## Zea mays Peroxidase (LOC103635254) [K7VCN5]

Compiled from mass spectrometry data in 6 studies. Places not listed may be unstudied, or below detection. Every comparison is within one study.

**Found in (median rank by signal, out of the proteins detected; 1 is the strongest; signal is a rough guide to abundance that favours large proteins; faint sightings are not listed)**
root (Zea mays with Herbaspirillum seropedicae) | rank 560 of 1000 (1 study)
root | rank 650 of 990 (3 studies, 94 to 790)

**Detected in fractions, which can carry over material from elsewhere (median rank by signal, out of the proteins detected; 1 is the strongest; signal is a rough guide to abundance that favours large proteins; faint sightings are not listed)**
leaf, depleted of abundant proteins | rank 590 of 2100 (1 study)

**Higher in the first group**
leaves of popcorn maize seedlings of the osmotic-sensitive inbred line 1877-3 | PEG osmotic stress vs control in sensitive line | 3-fold (n=3)